**Mus musculus Gde1, Glycerophosphodiester phosphodiesterase 1**

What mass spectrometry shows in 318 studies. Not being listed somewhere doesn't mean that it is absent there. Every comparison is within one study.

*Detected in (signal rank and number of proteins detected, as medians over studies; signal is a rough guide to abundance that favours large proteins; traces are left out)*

* forebrain excitatory neurons; no. 970 of 4700 (1 study)
* alveolar type 2 cells; no. 1100 of 3700 (1 study)
* IMG microglial cells; no. 1700 of 7700 (2 studies, 760 to 2700)
* cortical cultures (Mus musculus with Human alphaherpesvirus 1); no. 1300 of 4100 (1 study)
* brain endothelial cells; no. 1400 of 4900 (4 studies, 900 to 2100)
* sperm; no. 1400 of 4200 (3 studies, 1200 to 1600)
* primary neurons; no. 2200 of 9200 (1 study)
* sublingual gland; no. 1400 of 3900 (1 study)
* hippocampal neurons; no. 2000 of 7300 (2 studies, 1900 to 2000)
* cultured microglia; no. 1900 of 7000 (1 study)
* cortico-hippocampal neurons; no. 1400 of 3800 (1 study)
* cortical cultures; no. 1500 of 4200 (1 study)
* cerebral microvessels; no. 1100 of 2300 (1 study)
* neural retina; no. 1900 of 6200 (2 studies, 1800 to 1900)
* pancreatic islets; no. 2000 of 7200 (4 studies, 1600 to 2700)
* type II pneumocytes; no. 990 of 1600 (1 study)
* gastric epithelial cells; no. 1600 of 4400 (1 study)
* spinal cord; no. 1800 of 5300 (2 studies, 1700 to 1900)
* mixed forebrain culture; no. 1500 of 3300 (1 study)
* nucleus accumbens; no. 1900 of 5400 (1 study)
* tibialis anterior muscle; no. 1400 of 3000 (1 study)
* lung; no. 2000 of 6300 (15 studies, middle half 1800 to 2300)
* thoracic aorta; no. 2300 of 7900 (1 study)
* cerebral cortex; no. 1900 of 5600 (12 studies, middle half 1800 to 2300)
* jejunum; no. 2300 of 7600 (2 studies, 1800 to 2800)
* skeletal muscle fibers; no. 1100 of 1800 (1 study)
* stomach; no. 2300 of 7700 (3 studies, 2300 to 2800)
* brain; no. 2100 of 5900 (30 studies, middle half 1900 to 2500)
* cerebellum; no. 2100 of 6000 (7 studies, 1400 to 3900)
* frontal cortex; no. 2000 of 5400 (2 studies, 520 to 3500)
* brainstem; no. 1900 of 5000 (2 studies, 1800 to 2000)
* retina; no. 1800 of 4500 (12 studies, middle half 1300 to 2100)
* submandibular gland; no. 1700 of 3900 (1 study)
* hypothalamus; no. 2300 of 6700 (4 studies, 960 to 3000)
* thalamus; no. 2700 of 8800 (1 study)
* dorsal root ganglion; no. 2500 of 7900 (3 studies, 2400 to 3200)
* cortex; no. 2100 of 5400 (2 studies, 2000 to 2300)
* cortical neurons; no. 2300 of 6000 (5 studies, 1600 to 4200)
* midbrain; no. 2100 of 5100 (1 study)
* quadriceps muscle; no. 1900 of 4200 (2 studies, 1400 to 2500)
* corpus callosum; no. 2100 of 5100 (2 studies, 1700 to 2500)
* hippocampus; no. 2100 of 4800 (33 studies, middle half 1700 to 2700)
* bone marrow-derived dendritic cells (Mus musculus with Murine coronavirus); no. 1600 of 2600 (1 study)
* Purkinje cells; no. 1600 of 2600 (1 study)
* skeletal muscle; no. 2000 of 4200 (6 studies, 1600 to 5100)
* prefrontal cortex; no. 2300 of 5600 (4 studies, 1700 to 2600)
* inhibitory forebrain neurons; no. 1900 of 3800 (1 study)
* lung tumor; no. 2300 of 5500 (1 study)
* dentate gyrus; no. 2200 of 4700 (1 study)
* intestine; no. 2200 of 4500 (3 studies, 760 to 4200)
* brown adipose tissue; no. 2400 of 5300 (6 studies, 2200 to 4100)
* hepatocytes; no. 2800 of 7100 (2 studies)
* striatum; no. 2500 of 5700 (7 studies, 1800 to 3400)
* spinal cord macrophages; no. 3100 of 8400 (1 study)
* RAW264.7 cells; no. 2800 of 6200 (1 study)
* gastrocnemius muscle; no. 2400 of 4700 (2 studies, 2300 to 2500)
* bone marrow-derived dendritic cells; no. 1800 of 2600 (1 study)
* hippocampal CA pyramidal cell layer; no. 2200 of 3800 (1 study)
* forebrain; no. 3100 of 7600 (1 study)
* immortalized bone marrow-derived macrophages; no. 2900 of 6300 (1 study)
* testis; no. 3300 of 8400 (5 studies, 1200 to 5700)
* glomerulus; no. 2400 of 4200 (3 studies, 1600 to 4200)
* heart left ventricle; no. 2700 of 5100 (1 study)
* microglia; no. 2900 of 6000 (8 studies, middle half 2500 to 3300)
* adipose tissue; no. 3100 of 6500 (1 study)
* liver-recruited macrophages; no. 2600 of 4600 (1 study)
* olfactory bulb; no. 2800 of 5200 (2 studies, 2000 to 3600)
* ventral tegmental area; no. 2200 of 3200 (1 study)
* subcutaneous adipose tissue; no. 3600 of 8700 (1 study)
* nucleus pulposus; no. 2600 of 4300 (1 study)
* muscle-tendon junction; no. 2300 of 3400 (1 study)
* kidney; no. 3000 of 5800 (16 studies, middle half 2600 to 3500)
* J774A.1 cells; no. 3100 of 5900 (1 study)
* activated CD4+ T cells; no. 2700 of 4600 (2 studies, 2200 to 3200)
* spinal cord stem cell cultures; no. 2800 of 4900 (1 study)
* glomeruli; no. 4000 of 9700 (1 study)
* cultured hippocampal neurons; no. 2700 of 4400 (1 study)
* visceral adipose tissue; no. 3900 of 8700 (1 study)
* gonadal adipose tissue; no. 3400 of 6400 (1 study)
* aorta; no. 2900 of 4800 (1 study)
* alveolar macrophages; no. 2700 of 4000 (1 study)
* diaphragm; no. 3300 of 6100 (1 study)
* kidney tubules; no. 3400 of 6100 (2 studies, 3000 to 3800)
* circle of Willis; no. 2700 of 4000 (1 study)
* bone marrow-derived macrophages; no. 3500 of 6300 (6 studies, 2500 to 5200)
* astrocytes; no. 3500 of 6200 (1 study)
* C2C12 cells; no. 3700 of 7200 (1 study)
* BV-2 cells; no. 3700 of 7100 (2 studies, 2700 to 4800)
* Ba/F3 cells; no. 3100 of 4900 (1 study)
* tenocytes; no. 3500 of 6200 (1 study)
* splenic red pulp macrophages; no. 3700 of 6400 (1 study)
* fibroblasts; no. 4100 of 7900 (1 study)
* podocytes; no. 3400 of 5500 (2 studies, 2300 to 4500)
* lymph node T cells; no. 3900 of 7000 (1 study)
* liver; no. 3800 of 6400 (27 studies, middle half 3300 to 4100)
* T cells; no. 4100 of 7400 (1 study)
* heart; no. 3700 of 5900 (3 studies, 3200 to 4500)
* left ventricle; no. 3400 of 5100 (2 studies, 3000 to 3800)
* epididymal white adipose tissue; no. 3900 of 6700 (2 studies, 3700 to 4200)
* cardiomyocytes; no. 3600 of 5500 (1 study)
* embryonic stem cells; no. 3800 of 6100 (3 studies, 3600 to 4100)
* gonadal white adipocytes; no. 4300 of 7600 (1 study)
* CD8+ T cells; no. 4300 of 7100 (9 studies, middle half 3800 to 4600)
* embryonic fibroblasts; no. 4200 of 6900 (7 studies, 1600 to 5200)
* subcutaneous white adipose tissue; no. 4000 of 6100 (3 studies, 3600 to 5400)
* spleen; no. 4700 of 8200 (4 studies, 3300 to 4900)
* preosteoclasts; no. 3800 of 5600 (1 study)
* liver sinusoidal endothelial cells; no. 4200 of 6500 (1 study)
* peritoneal macrophages; no. 4300 of 6800 (1 study)
* Th2 cells; no. 4400 of 7200 (2 studies, 3900 to 4900)
* NIH-3T3 cells; no. 4100 of 6200 (2 studies, 3600 to 4600)
* MIN6 cells; no. 4700 of 8300 (1 study)
* cytotoxic T cells; no. 4300 of 6800 (2 studies, 4100 to 4400)
* hematopoietic progenitor cells; no. 4200 of 6600 (1 study)
* colon; no. 5000 of 8800 (3 studies, 3700 to 6700)
* B16-F10 cells; no. 4600 of 7400 (1 study)
* small intestine; no. 4500 of 6900 (1 study)
* ovary; no. 4500 of 6900 (2 studies, 3700 to 5300)
* γδT17 cells; no. 4200 of 6100 (1 study)
* CD4+ T cells; no. 4700 of 7400 (3 studies, 4400 to 4800)
* intestinal epithelial cells; no. 4700 of 7300 (1 study)
* sciatic nerve; no. 4700 of 7100 (2 studies, 4600 to 4800)
* large intestine; no. 4900 of 7300 (1 study)
* thymus; no. 5200 of 7900 (2 studies, 5100 to 5200)

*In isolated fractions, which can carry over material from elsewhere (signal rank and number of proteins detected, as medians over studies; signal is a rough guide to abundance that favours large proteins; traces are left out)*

* lung, extracellular vesicles; no. 170 of 2600 (1 study)
* brain, extracellular vesicles; no. 440 of 2900 (2 studies, 350 to 520)
* retina outer nuclear layer, outer nuclear layer; no. 870 of 3200 (1 study)
* retina, membranes; no. 1000 of 4200 (1 study)
* bone marrow, membranes; no. 1700 of 8900 (1 study)
* cerebral cortex, synaptosomes; no. 1500 of 6400 (2 studies, 1100 to 2000)
* hippocampus, synaptosomes; no. 1700 of 6400 (2 studies, 1200 to 2200)
* cerebral cortex, synaptoneurosomes; no. 2200 of 8600 (1 study)
* brain microvessels, microvascular fragments; no. 2300 of 9100 (1 study)

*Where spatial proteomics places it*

* endoplasmic reticulum (UniProt gives cell membrane and cytoplasmic vesicle membrane); cortical neurons

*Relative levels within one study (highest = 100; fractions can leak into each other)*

* brain 100, kidney 51, liver 35
* lung 100
* cultured microglia 100, microglia 35, BV-2 cells 12
* brain 100, kidney 57, liver 52
* brain 100, lung 88, stomach 69, gonadal adipose tissue 52, down to large intestine 28
* dorsal root ganglion 100, dorsal spinal cord 93, sciatic nerve 25, paw skin 21
* fractions of neural stem cells: nucleus 100, whole 64, cytosol 35
* fractions of 4T1 cells: motile vesicles 100, blebbisomes 50, 2800 g pellet 47, small extracellular vesicles 22, down to large extracellular vesicles 15

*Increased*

* primary B cells from mouse lymph nodes; activated vs naive: 2.4x (n=3)
* B cells purified from lymph nodes of adult C57BL/6 mice; anti-CD40 + IL-4 (40 h) vs naive: 3.6x (n=3)
* B cells purified from lymph nodes of adult C57BL/6 mice; anti-IgM + anti-CD40 (40 h) vs naive: 2.4x (n=3)
* B cells purified from lymph nodes of adult C57BL/6 mice; anti-IgM + anti-CD40 + IL-4 (40 h) vs naive: 2.9x (n=3)
* B cells purified from lymph nodes of adult C57BL/6 mice; anti-IgM + IL-4 (40 h) vs naive: 3.7x (n=3)
* FACS-sorted blood progenitor cells from mice; GATA-2 -77 enhancer mutant vs wild type: 4.1x (n=3)
* membrane fraction of bone marrow cells from INR leukemic mice co-cultured with bone marrow endothelial cells; Compound 27 Elovl1 inhibitor (7 days) vs vehicle: 1.5x (n=3)
* CD8+ T cells from wild-type mice; CD3/CD28 stimulation for 48 h vs not stimulated, Foxk1 knockout: 1.9x (n=4)
* EpCAM+ colonic epithelial cells sorted from distal colon of C57BL/6 mice; C. rodentium-attached vs non-attached cells, wild-type infection at 6 dpi: 2.1x (n=3)
* EpCAM+ colonic epithelial cells sorted from distal colon of C57BL/6 mice; C. rodentium-attached vs non-attached cells, CRM12 infection at 6 dpi: 1.6x (n=3)
* mouse embryonic fibroblasts and early iPSC colonies during reprogramming with Yamanaka factors; CYLD-deficient vs wild-type, day 3 of reprogramming: 2.4x (n=3)
* mouse embryonic fibroblasts and early iPSC colonies during reprogramming with Yamanaka factors; CYLD-deficient vs wild-type, day 4 of reprogramming: quantified only in KO day 4 (n=3)
* 46C mouse embryonic stem cells; 2i + LIF medium vs serum + LIF medium: 1.7x (n=2)
* medium conditioned for 24 h by gonadal white adipose tissue adipocytes from high-fat-diet-fed mice; medium from Atg7 knockout adipocytes vs medium from wild type adipocytes, both on high-fat diet: 1.9x (n=4)
* hearts of mice; Rbm20-R636Q homozygous (DCM) vs wild type, both given PBS: 1.4x (n=4)
* inguinal white adipose tissue of adult male C57BL/6J mice; high-fat diet-induced obesity vs chow-fed control: 1.8x (n=5)
* kidney of C57BL/6J mice; 4 weeks vs 1 week of age: 1.6x (n=10)
* liver of mice; CDAHFD vs regular chow: 1.7x (n=6)
* liver tissue of adult male C57BL/6N mice on a high-fat diet; IMT vs vehicle, both on a high-fat diet: 1.5x (n=3)
* liver of mice; liver-specific Lonp1 knockout vs wild type: 1.8x (n=3)
* quiescent primary lung fibroblasts from mice, grown to confluence in culture; 32 °C vs 37 °C, both in 350 mOsm/l medium: 1.7x (n=2)
* macrophages differentiated in culture from mouse Hoxb8 progenitors with M-CSF; poly(I:C) (10 µg/ml, 24 h) vs untrained: 1.6x (n=4)
* CD11b-positive microglia isolated from cerebrum of mice; APP NL-G-F knock-in vs wild type, 6 months old: 1.7x (n=3)
* CD11b-positive microglia isolated from cerebrum of mice; APP NL-G-F knock-in vs wild type, 12 months old: 2x (n=3)
* pancreatic islets of female mice; beta-cell Vps41 knockout vs floxed control: 1.8x (n=3)
* right ventricle of adult mice; chronic hypoxia vs standard chow diet (normoxia): 1.7x (n=4)
* subcutaneous white adipose tissue of male C57BL/6J mice; cold (5 °C) vs thermoneutral (30 °C), 3 weeks: 3.2x (n=5)
* murine T cells; hypoxia vs normoxia, wild type: 2.1x (n=4)

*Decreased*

* interscapular brown adipose tissue of mice; high-fat diet vs normal chow diet: 1.3x (n=4)
* brown adipose tissue of mice; Emc3 knockout vs floxed control: 1.6x (n=3)
* EpCAM+ colonic epithelial cells sorted from distal colon of C57BL/6 mice; wild-type C. rodentium-attached cells (6 dpi) vs uninfected: 2.3x (n=3)
* EpCAM+ colonic epithelial cells sorted from distal colon of C57BL/6 mice; CRM12 C. rodentium-attached cells (6 dpi) vs uninfected: 2.1x (n=3)
* primary hepatocytes isolated from mouse liver, cultured; Lrrc58 siRNA A vs scramble siRNA: 1.5x (n=5)
* primary hepatocytes isolated from mouse liver, cultured; Lrrc58 siRNA B vs scramble siRNA: 1.5x (n=5)
* intestinal epithelial cells isolated from the colon of mice; wild-type Citrobacter rodentium infection vs uninfected: 2.1x (n=2)
* spleen of C57BL/6J mice; 4 weeks vs 1 week of age: 1.5x (n=10)

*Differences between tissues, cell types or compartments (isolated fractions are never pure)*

* extracellular vesicles from mouse 4T1 breast cancer cells; MoVes vs small EVs: 4.9x higher (n=3)
* extracellular vesicles from mouse 4T1 breast cancer cells; MoVes vs large EVs: 5.7x higher (n=3)
* Mus musculus; kidney vs brain: 2x lower (n=2)
* Mus musculus; kidney vs brain: 1.8x lower (n=2)
* hepatocytes sorted by CD73 and E-cadherin from mouse liver; lobule layer 8 vs lobule layer 1: 30x higher (n=5)
* Mus musculus; liver vs brain: 2.9x lower (n=2)
* Mus musculus; liver vs brain: 2x lower (n=2)
* Mus musculus; lung vs kidney: quantified only in lung (n=3)
* Mus musculus nuclear extract; lung vs liver, ZT7: 8.3x higher (n=3)
* Mus musculus nuclear extract; lung vs liver, ZT10: 4.1x higher (n=3)
* mouse neural stem cells; nucleus vs cytosol: 2.9x higher (n=4)
* Mus musculus; outer nuclear layer vs photoreceptor segments, in control mice: 3.4x higher (n=6)